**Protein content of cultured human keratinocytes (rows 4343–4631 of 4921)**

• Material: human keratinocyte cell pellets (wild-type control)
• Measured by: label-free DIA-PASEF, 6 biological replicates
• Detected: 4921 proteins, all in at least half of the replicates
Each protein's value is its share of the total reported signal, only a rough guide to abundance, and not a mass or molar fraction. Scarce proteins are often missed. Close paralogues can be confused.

• FXN – Frataxin, mitochondrial | 12 ppm, found in 5 of 6
• CERT1 – Ceramide transfer protein | 12 ppm, found in 5 of 6
• LAMB2 – Laminin subunit beta-2 | 12 ppm, found in 5 of 6
• MIB1 – E3 ubiquitin-protein ligase MIB1 | 12 ppm
• DICER1 – Endoribonuclease Dicer | 12 ppm, found in 5 of 6
• ACSF3 – Malonate--CoA ligase ACSF3, mitochondrial | 12 ppm
• KCTD9 – BTB/POZ domain-containing protein KCTD9 | 12 ppm, found in 5 of 6
• C2CD2 – C2 domain-containing protein 2 | 12 ppm
• KIAA0040 – Uncharacterized protein KIAA0040 | 12 ppm
• FTO – Alpha-ketoglutarate-dependent dioxygenase FTO | 12 ppm
• CXorf38 – Uncharacterized protein CXorf38 | 12 ppm
• MED15 – Mediator of RNA polymerase II transcription subunit 15 | 11 ppm
• RFC3 – Replication factor C subunit 3 | 11 ppm
• NANP – N-acylneuraminate-9-phosphatase | 11 ppm, found in 5 of 6
• KLC4 – Kinesin light chain 4 | 11 ppm, found in 5 of 6
• MOB2 – MOB kinase activator 2 | 11 ppm, found in 5 of 6
• ACP5 – Tartrate-resistant acid phosphatase type 5 | 11 ppm, found in 5 of 6
• N4BP1 – NEDD4-binding protein 1 | 11 ppm, found in 5 of 6
• CNPY4 – Protein canopy homolog 4 | 11 ppm, found in 5 of 6
• QSOX2 – Sulfhydryl oxidase 2 | 11 ppm, found in 5 of 6
• ASB6 – Ankyrin repeat and SOCS box protein 6 | 11 ppm, found in 5 of 6
• FBXL8 – F-box/LRR-repeat protein 8 | 11 ppm, found in 5 of 6
• XPC – DNA repair protein complementing XP-C cells | 11 ppm
• AKAP13 – A-kinase anchor protein 13 | 11 ppm
• HOOK1 – Protein Hook homolog 1 | 11 ppm
• RPUSD2 – Pseudouridylate synthase RPUSD2 | 11 ppm, found in 5 of 6
• ARHGEF18 – Rho guanine nucleotide exchange factor 18 | 11 ppm
• PDE4DIP – Myomegalin | 11 ppm, found in 5 of 6
• LYRM4 – LYR motif-containing protein 4 | 11 ppm, found in 5 of 6
• RMC1 – Regulator of MON1-CCZ1 complex | 11 ppm
• PSIP1 – PC4 and SFRS1-interacting protein | 11 ppm, found in 5 of 6
• CPNE2 – Copine-2 | 11 ppm, found in 5 of 6
• SFXN4 – Sideroflexin-4 | 11 ppm, found in 4 of 6
• IRF2BPL – Probable E3 ubiquitin-protein ligase IRF2BPL | 11 ppm, found in 5 of 6
• PEX11B – Peroxisomal membrane protein 11B | 11 ppm
• YJU2 – Splicing factor YJU2 | 11 ppm, found in 5 of 6
• ORC3 – Origin recognition complex subunit 3 | 11 ppm, found in 5 of 6
• DCAF1 – DDB1- and CUL4-associated factor 1 | 11 ppm
• DUSP11 – RNA/RNP complex-1-interacting phosphatase | 11 ppm, found in 5 of 6
• DYRK1A – Dual specificity tyrosine-phosphorylation-regulated kinase 1A | 11 ppm, found in 5 of 6
• SMG1 – Serine/threonine-protein kinase SMG1 | 11 ppm
• FCHSD1 – F-BAR and double SH3 domains protein 1 | 11 ppm, found in 5 of 6
• PARG – Poly(ADP-ribose) glycohydrolase | 11 ppm, found in 5 of 6
• KRI1 – Protein KRI1 homolog | 11 ppm, found in 5 of 6
• ASPSCR1 – Tether containing UBX domain for GLUT4 | 11 ppm
• TMEM135 – Transmembrane protein 135 | 11 ppm
• WTAP – Pre-mRNA-splicing regulator WTAP | 11 ppm
• ANKRD50 – Ankyrin repeat domain-containing protein 50 | 11 ppm, found in 5 of 6
• ELL – RNA polymerase II elongation factor ELL | 11 ppm
• CCNYL1 – Cyclin-Y-like protein 1 | 11 ppm, found in 5 of 6
• ABCC4 – ATP-binding cassette sub-family C member 4 | 11 ppm, found in 5 of 6
• TFDP3 – Transcription factor Dp family member 3 | 11 ppm, found in 5 of 6
• ATL1 – Atlastin-1 | 11 ppm
• SRXN1 – Sulfiredoxin-1 | 11 ppm
• TOP2A – DNA topoisomerase 2-alpha | 11 ppm
• PLD2 – Phospholipase D2 | 11 ppm, found in 5 of 6
• TRIM56 – E3 ubiquitin-protein ligase TRIM56 | 11 ppm, found in 5 of 6
• NBR1 – Next to BRCA1 gene 1 protein | 11 ppm, found in 3 of 6
• CEP170 – Centrosomal protein of 170 kDa | 11 ppm, found in 5 of 6
• LZTR1 – Leucine-zipper-like transcriptional regulator 1 | 11 ppm
• RCC1L – RCC1-like G exchanging factor-like protein | 11 ppm
• DKK3 – Dickkopf-related protein 3 | 11 ppm
• SMG8 – Nonsense-mediated mRNA decay factor SMG8 | 11 ppm, found in 5 of 6
• TP53BP2 – Apoptosis-stimulating of p53 protein 2 | 11 ppm, found in 5 of 6
• RBM34 – RNA-binding protein 34 | 11 ppm
• ALG9 – Alpha-1,2-mannosyltransferase ALG9 | 11 ppm
• SMCHD1 – Structural maintenance of chromosomes flexible hinge domain-containing protein 1 | 11 ppm, found in 5 of 6
• MORC3 – MORC family CW-type zinc finger protein 3 | 11 ppm, found in 5 of 6
• KLHL42 – Kelch-like protein 42 | 11 ppm, found in 5 of 6
• NHS – Actin remodeling regulator NHS | 11 ppm, found in 5 of 6
• FNBP1L – Formin-binding protein 1-like | 11 ppm, found in 5 of 6
• BAZ2A – Bromodomain adjacent to zinc finger domain protein 2A | 11 ppm
• RGL2 – Ral guanine nucleotide dissociation stimulator-like 2 | 11 ppm
• MRTFB – Myocardin-related transcription factor B | 11 ppm
• MIEF1 – Mitochondrial ribosome and complex I assembly factor AltMIEF1 | 11 ppm, found in 5 of 6
• CKS1B – Cyclin-dependent kinases regulatory subunit 1 | 11 ppm, found in 5 of 6
• MOSPD2 – Motile sperm domain-containing protein 2 | 11 ppm
• ELP5 – Elongator complex protein 5 | 11 ppm, found in 5 of 6
• ERCC6 – Chimeric ERCC6-PGBD3 protein | 11 ppm
• TCP11L1 – T-complex protein 11-like protein 1 | 11 ppm, found in 5 of 6
• KIF13B – Kinesin-like protein KIF13B | 11 ppm, found in 5 of 6
• JUNB – Transcription factor JunB | 11 ppm, found in 5 of 6
• SCAF8 – SR-related and CTD-associated factor 8 | 11 ppm, found in 5 of 6
• CCDC43 – Coiled-coil domain-containing protein 43 | 11 ppm, found in 5 of 6
• SAP30BP – SAP30-binding protein | 11 ppm, found in 5 of 6
• MAN2B2 – Epididymis-specific alpha-mannosidase | 11 ppm, found in 5 of 6
• CCDC127 – Coiled-coil domain-containing protein 127 | 11 ppm, found in 4 of 6
• SPAST – Spastin | 11 ppm, found in 5 of 6
• INPP4A – Inositol polyphosphate-4-phosphatase type I A | 11 ppm, found in 5 of 6
• NMT2 – Glycylpeptide N-tetradecanoyltransferase 2 | 11 ppm
• PISD – Phosphatidylserine decarboxylase proenzyme, mitochondrial | 11 ppm, found in 5 of 6
• STX17 – Syntaxin-17 | 11 ppm, found in 5 of 6
• FUCA1 – Tissue alpha-L-fucosidase | 11 ppm, found in 5 of 6
• CWC27 – Spliceosome-associated protein CWC27 homolog | 11 ppm, found in 5 of 6
• ITGB8 – Integrin beta-8 | 11 ppm, found in 5 of 6
• ITSN2 – Intersectin-2 | 11 ppm
• SNX33 – Sorting nexin-33 | 11 ppm
• WDR45B – WD repeat domain phosphoinositide-interacting protein 3 | 11 ppm, found in 5 of 6
• FILIP1L – Filamin A-interacting protein 1-like | 11 ppm
• WAPL – Wings apart-like protein homolog | 11 ppm
• DHTKD1 – 2-oxoadipate dehydrogenase complex component E1 | 11 ppm, found in 5 of 6
• POLR3A – DNA-directed RNA polymerase III subunit RPC1 | 11 ppm
• WASL – Actin nucleation-promoting factor WASL | 11 ppm, found in 5 of 6
• CAAP1 – Caspase activity and apoptosis inhibitor 1 | 10 ppm
• SRGAP1 – SLIT-ROBO Rho GTPase-activating protein 1 | 10 ppm
• CBL – E3 ubiquitin-protein ligase CBL | 10 ppm
• EIF1AD – Probable RNA-binding protein EIF1AD | 10 ppm
• AP5Z1 – AP-5 complex subunit zeta-1 | 10 ppm, found in 5 of 6
• RPP38 – Ribonuclease P protein subunit p38 | 10 ppm, found in 5 of 6
• KRT79 – Keratin, type II cytoskeletal 79 | 10 ppm, found in 4 of 6
• TMEM63B – Mechanosensitive cation channel TMEM63B | 10 ppm
• EGLN1 – Egl nine homolog 1 | 10 ppm
• AP4M1 – AP-4 complex subunit mu-1 | 10 ppm, found in 5 of 6
• SPATA20 – Spermatogenesis-associated protein 20 | 10 ppm, found in 5 of 6
• REL – Proto-oncogene c-Rel | 10 ppm, found in 5 of 6
• LXN – Latexin | 10 ppm, found in 5 of 6
• TRIM33 – E3 ubiquitin-protein ligase TRIM33 | 10 ppm, found in 5 of 6
• PEX26 – Peroxisome assembly protein 26 | 10 ppm, found in 5 of 6
• CIP2A – Protein CIP2A | 10 ppm, found in 5 of 6
• ARHGAP10 – Rho GTPase-activating protein 10 | 10 ppm, found in 5 of 6
• SART1 – U4/U6.U5 tri-snRNP-associated protein 1 | 10 ppm, found in 5 of 6
• TERF2 – Telomeric repeat-binding factor 2 | 10 ppm, found in 5 of 6
• POLR1G – DNA-directed RNA polymerase I subunit RPA34 | 10 ppm
• SLC38A7 – Sodium-coupled neutral amino acid transporter 7 | 10 ppm, found in 5 of 6
• PRAG1 – Inactive tyrosine-protein kinase PRAG1 | 10 ppm, found in 5 of 6
• WDR13 – WD repeat-containing protein 13 | 10 ppm
• CHCHD1 – Small ribosomal subunit protein mS37 | 10 ppm, found in 5 of 6
• TRIT1 – tRNA dimethylallyltransferase | 10 ppm, found in 5 of 6
• MDN1 – Midasin | 10 ppm, found in 5 of 6
• DNTTIP1 – Deoxynucleotidyltransferase terminal-interacting protein 1 | 10 ppm, found in 5 of 6
• KIF23 – Kinesin-like protein KIF23 | 10 ppm, found in 5 of 6
• NELFCD – Negative elongation factor C/D | 10 ppm
• CEP85 – Centrosomal protein of 85 kDa | 10 ppm, found in 5 of 6
• NAF1 – H/ACA ribonucleoprotein complex non-core subunit NAF1 | 10 ppm
• MED23 – Mediator of RNA polymerase II transcription subunit 23 | 10 ppm
• NR2C2AP – Nuclear receptor 2C2-associated protein | 10 ppm, found in 5 of 6
• CNOT8 – CCR4-NOT transcription complex subunit 8 | 10 ppm, found in 5 of 6
• NLRP10 – NACHT, LRR and PYD domains-containing protein 10 | 10 ppm, found in 5 of 6
• TUBGCP4 – Gamma-tubulin complex component 4 | 10 ppm
• NDC1 – Nucleoporin NDC1 | 10 ppm, found in 5 of 6
• GOLGA1 – Golgin subfamily A member 1 | 10 ppm
• CHMP7 – Charged multivesicular body protein 7 | 10 ppm, found in 5 of 6
• CALML3 – Calmodulin-like protein 3 | 10 ppm, found in 5 of 6
• SPRY4 – Protein sprouty homolog 4 | 10 ppm, found in 5 of 6
• FAM3A – Protein FAM3A | 10 ppm, found in 5 of 6
• MOCS3 – Adenylyltransferase and sulfurtransferase MOCS3 | 10 ppm, found in 5 of 6
• ATP7B – Copper-transporting ATPase 2 | 10 ppm, found in 5 of 6
• KRIT1 – Krev interaction trapped protein 1 | 10 ppm, found in 5 of 6
• FER – Tyrosine-protein kinase Fer | 10 ppm, found in 5 of 6
• PM20D2 – Xaa-Arg dipeptidase | 10 ppm, found in 5 of 6
• YAP1 – Transcriptional coactivator YAP1 | 10 ppm, found in 5 of 6
• APTX – Aprataxin | 10 ppm, found in 5 of 6
• TRIM38 – E3 ubiquitin-protein ligase TRIM38 | 10 ppm
• WBP4 – WW domain-binding protein 4 | 9.9 ppm, found in 5 of 6
• TMEM131 – Transmembrane protein 131 | 9.9 ppm, found in 5 of 6
• LRRC8D – Volume-regulated anion channel subunit LRRC8D | 9.9 ppm, found in 5 of 6
• SYT1 – Synaptotagmin-1 | 9.9 ppm, found in 5 of 6
• STAG2 – Cohesin subunit SA-2 | 9.9 ppm, found in 5 of 6
• VANGL1 – Vang-like protein 1 | 9.9 ppm
• SESN2 – Sestrin-2 | 9.9 ppm, found in 5 of 6
• MAEA – E3 ubiquitin-protein transferase MAEA | 9.9 ppm
• SPIN1 – Spindlin-1 | 9.8 ppm, found in 5 of 6
• PHACTR4 – Phosphatase and actin regulator 4 | 9.8 ppm, found in 5 of 6
• POLR3B – DNA-directed RNA polymerase III subunit RPC2 | 9.8 ppm, found in 5 of 6
• OGFR – Opioid growth factor receptor | 9.8 ppm, found in 5 of 6
• ELOA – Elongin-A | 9.8 ppm, found in 5 of 6
• ARHGEF4 – Rho guanine nucleotide exchange factor 4 | 9.8 ppm, found in 5 of 6
• TENT4B – Terminal nucleotidyltransferase 4B | 9.7 ppm, found in 5 of 6
• MYH1 – Myosin-1 | 9.7 ppm, found in 5 of 6
• PRPF38A – Pre-mRNA-splicing factor 38A | 9.7 ppm, found in 5 of 6
• SNX18 – Sorting nexin-18 | 9.7 ppm, found in 5 of 6
• ANKS1A – Ankyrin repeat and SAM domain-containing protein 1A | 9.7 ppm, found in 5 of 6
• MAIP1 – m-AAA protease-interacting protein 1, mitochondrial | 9.7 ppm, found in 5 of 6
• HIP1 – Huntingtin-interacting protein 1 | 9.7 ppm, found in 5 of 6
• RRAD – GTP-binding protein RAD | 9.7 ppm
• ACSS1 – Acetyl-coenzyme A synthetase 2-like, mitochondrial | 9.7 ppm, found in 5 of 6
• BPTF – Nucleosome-remodeling factor subunit BPTF | 9.7 ppm, found in 5 of 6
• NECTIN2 – Nectin-2 | 9.7 ppm, found in 5 of 6
• CHID1 – Chitinase domain-containing protein 1 | 9.7 ppm
• KRT4 – Keratin, type II cytoskeletal 4 | 9.6 ppm, found in 4 of 6
• IPO11 – Importin-11 | 9.6 ppm
• TRAF7 – E3 ubiquitin-protein ligase TRAF7 | 9.6 ppm, found in 5 of 6
• MAP9 – Microtubule-associated protein 9 | 9.6 ppm, found in 5 of 6
• NOL9 – Polynucleotide 5'-hydroxyl-kinase NOL9 | 9.6 ppm, found in 5 of 6
• ANTXR1 – Anthrax toxin receptor 1 | 9.6 ppm
• OARD1 – ADP-ribose glycohydrolase OARD1 | 9.6 ppm, found in 5 of 6
• RPAP1 – RNA polymerase II-associated protein 1 | 9.6 ppm, found in 5 of 6
• POLE4 – DNA polymerase epsilon subunit 4 | 9.5 ppm, found in 5 of 6
• AVEN – Cell death regulator Aven | 9.5 ppm, found in 5 of 6
• ZGPAT – Zinc finger CCCH-type with G patch domain-containing protein | 9.5 ppm, found in 5 of 6
• DENND4C – DENN domain-containing protein 4C | 9.5 ppm, found in 5 of 6
• ERCC4 – DNA repair endonuclease XPF | 9.5 ppm, found in 4 of 6
• RIMOC1 – RAB7A-interacting MON1-CCZ1 complex subunit 1 | 9.5 ppm
• ATG4B – Cysteine protease ATG4B | 9.5 ppm, found in 5 of 6
• INTS11 – Integrator complex subunit 11 | 9.5 ppm
• PPP1R10 – Serine/threonine-protein phosphatase 1 regulatory subunit 10 | 9.5 ppm, found in 5 of 6
• USP19 – Ubiquitin carboxyl-terminal hydrolase 19 | 9.4 ppm, found in 5 of 6
• CNOT11 – CCR4-NOT transcription complex subunit 11 | 9.4 ppm
• GTPBP6 – Putative GTP-binding protein 6 | 9.4 ppm, found in 5 of 6
• CHPF2 – Chondroitin sulfate glucuronyltransferase | 9.4 ppm, found in 5 of 6
• CDK5RAP1 – Mitochondrial tRNA methylthiotransferase CDK5RAP1 | 9.4 ppm
• TRIM32 – E3 ubiquitin-protein ligase TRIM32 | 9.4 ppm, found in 5 of 6
• RALGAPB – Ral GTPase-activating protein subunit beta | 9.4 ppm, found in 5 of 6
• RIOK2 – Serine/threonine-protein kinase RIO2 | 9.4 ppm, found in 5 of 6
• FAM169A – Soluble lamin-associated protein of 75 kDa | 9.4 ppm
• VPS41 – Vacuolar protein sorting-associated protein 41 homolog | 9.4 ppm, found in 5 of 6
• TMEM102 – Transmembrane protein 102 | 9.3 ppm, found in 5 of 6
• PLD1 – Phospholipase D1 | 9.3 ppm, found in 5 of 6
• DCK – Deoxycytidine kinase | 9.3 ppm, found in 5 of 6
• GPR180 – Integral membrane protein GPR180 | 9.3 ppm
• ORAI1 – Calcium release-activated calcium channel protein 1 | 9.3 ppm, found in 5 of 6
• NOCT – Nocturnin | 9.2 ppm, found in 5 of 6
• GSDMC – Gasdermin-C | 9.2 ppm, found in 5 of 6
• SH3D19 – SH3 domain-containing protein 19 | 9.2 ppm, found in 5 of 6
• CHPF – Chondroitin sulfate synthase 2 | 9.2 ppm, found in 5 of 6
• CTBS – Di-N-acetylchitobiase | 9.2 ppm, found in 5 of 6
• UXT – Protein UXT | 9.2 ppm, found in 5 of 6
• PCYOX1L – Prenylcysteine oxidase 1-like | 9.1 ppm, found in 5 of 6
• ODR4 – Protein odr-4 homolog | 9.1 ppm, found in 5 of 6
• AGPAT1 – 1-acyl-sn-glycerol-3-phosphate acyltransferase alpha | 9.1 ppm
• KRT74 – Keratin, type II cytoskeletal 74 | 9.1 ppm, found in 5 of 6
• EPHX2 – Bifunctional epoxide hydrolase 2 | 9 ppm, found in 4 of 6
• LLGL2 – LLGL scribble cell polarity complex component 2 | 9 ppm, found in 5 of 6
• ARL4C – ADP-ribosylation factor-like protein 4C | 9 ppm, found in 5 of 6
• INTS10 – Integrator complex subunit 10 | 9 ppm, found in 5 of 6
• TIMM10 – Mitochondrial import inner membrane translocase subunit Tim10 | 9 ppm, found in 4 of 6
• MTFMT – Methionyl-tRNA formyltransferase, mitochondrial | 9 ppm, found in 5 of 6
• PTS – 6-pyruvoyl tetrahydrobiopterin synthase | 9 ppm, found in 5 of 6
• TTN – Titin | 9 ppm, found in 4 of 6
• SIPA1L1 – Signal-induced proliferation-associated 1-like protein 1 | 9 ppm, found in 5 of 6
• KRT37 – Keratin, type I cuticular Ha7 | 8.9 ppm, found in 3 of 6
• TOE1 – Target of EGR1 protein 1 | 8.9 ppm
• PPP3R1 – Calcineurin subunit B type 1 | 8.9 ppm, found in 5 of 6
• RNASEL – 2-5A-dependent ribonuclease | 8.9 ppm
• COMMD7 – COMM domain-containing protein 7 | 8.9 ppm, found in 5 of 6
• LIPG – Endothelial lipase | 8.9 ppm, found in 5 of 6
• EP300 – Histone acetyltransferase p300 | 8.9 ppm, found in 5 of 6
• TBC1D20 – TBC1 domain family member 20 | 8.9 ppm, found in 5 of 6
• FUCA2 – Plasma alpha-L-fucosidase | 8.9 ppm, found in 3 of 6
• BRCC3 – Lys-63-specific deubiquitinase BRCC36 | 8.9 ppm, found in 5 of 6
• SLC4A2 – Anion exchange protein 2 | 8.9 ppm, found in 5 of 6
• SELENOM – Selenoprotein M | 8.8 ppm, found in 5 of 6
• CEP170B – Centrosomal protein of 170 kDa protein B | 8.8 ppm
• RPAP2 – Putative RNA polymerase II subunit B1 CTD phosphatase RPAP2 | 8.8 ppm, found in 5 of 6
• METTL15 – 12S rRNA N(4)-cytidine methyltransferase METTL15 | 8.8 ppm
• RBM7 – RNA-binding protein 7 | 8.8 ppm, found in 5 of 6
• POLR3E – DNA-directed RNA polymerase III subunit RPC5 | 8.8 ppm, found in 5 of 6
• ATP9A – Probable phospholipid-transporting ATPase IIA | 8.8 ppm, found in 5 of 6
• POGZ – Pogo transposable element with ZNF domain | 8.8 ppm, found in 5 of 6
• LRCH3 – DISP complex protein LRCH3 | 8.8 ppm, found in 5 of 6
• TRAF3IP2 – E3 ubiquitin ligase TRAF3IP2 | 8.7 ppm, found in 5 of 6
• THADA – tRNA (32-2'-O)-methyltransferase regulator THADA | 8.7 ppm
• COL6A1 – Collagen alpha-1(VI) chain | 8.7 ppm, found in 5 of 6
• GEMIN6 – Gem-associated protein 6 | 8.7 ppm, found in 5 of 6
• BRAP – BRCA1-associated protein | 8.7 ppm
• ARHGEF12 – Rho guanine nucleotide exchange factor 12 | 8.6 ppm, found in 5 of 6
• MAPRE2 – Microtubule-associated protein RP/EB family member 2 | 8.6 ppm, found in 5 of 6
• PBRM1 – Protein polybromo-1 | 8.6 ppm, found in 5 of 6
• ABCA12 – Glucosylceramide transporter ABCA12 | 8.6 ppm, found in 5 of 6
• AIDA – Axin interactor, dorsalization-associated protein | 8.6 ppm, found in 5 of 6
• USP22 – Ubiquitin carboxyl-terminal hydrolase 22 | 8.6 ppm, found in 5 of 6
• AFAP1 – Actin filament-associated protein 1 | 8.6 ppm
• DCAF8 – DDB1- and CUL4-associated factor 8 | 8.6 ppm, found in 5 of 6
• PRPF39 – Pre-mRNA-processing factor 39 | 8.5 ppm, found in 5 of 6
• IFITM3 – Interferon-induced transmembrane protein 3 | 8.5 ppm
• B4GALT7 – Beta-1,4-galactosyltransferase 7 | 8.5 ppm, found in 5 of 6
• SLC25A4 – ADP/ATP translocase 1 | 8.5 ppm, found in 4 of 6
• TERF2IP – Telomeric repeat-binding factor 2-interacting protein 1 | 8.5 ppm
• OTUD7B – OTU domain-containing protein 7B | 8.5 ppm, found in 5 of 6
• IPO13 – Importin-13 | 8.5 ppm, found in 5 of 6
• RWDD4 – RWD domain-containing protein 4 | 8.5 ppm, found in 5 of 6
• KIFAP3 – Kinesin-associated protein 3 | 8.5 ppm
• CAMSAP3 – Calmodulin-regulated spectrin-associated protein 3 | 8.5 ppm
• XYLT2 – Xylosyltransferase 2 | 8.5 ppm, found in 5 of 6
• ZSWIM8 – Zinc finger SWIM domain-containing protein 8 | 8.4 ppm, found in 5 of 6
• CTIF – CBP80/20-dependent translation initiation factor | 8.4 ppm
• PDXP – Chronophin | 8.4 ppm, found in 3 of 6
• MORC2 – ATPase MORC2 | 8.4 ppm, found in 5 of 6
• NOM1 – Nucleolar MIF4G domain-containing protein 1 | 8.4 ppm, found in 5 of 6
• LAMA5 – Laminin subunit alpha-5 | 8.4 ppm
• PPP1R8 – Nuclear inhibitor of protein phosphatase 1 | 8.4 ppm, found in 5 of 6
• CEP192 – Centrosomal protein of 192 kDa | 8.4 ppm, found in 5 of 6
• ATRX – Transcriptional regulator ATRX | 8.3 ppm
• FABP3 – Fatty acid-binding protein, heart | 8.3 ppm
• GGACT – Gamma-glutamylaminecyclotransferase | 8.3 ppm, found in 5 of 6
• TMEM168 – Transmembrane protein 168 | 8.3 ppm
• SDK2 – Protein sidekick-2 | 8.3 ppm
• ZNF593 – Zinc finger protein 593 | 8.3 ppm, found in 5 of 6
• CCDC137 – Coiled-coil domain-containing protein 137 | 8.2 ppm, found in 4 of 6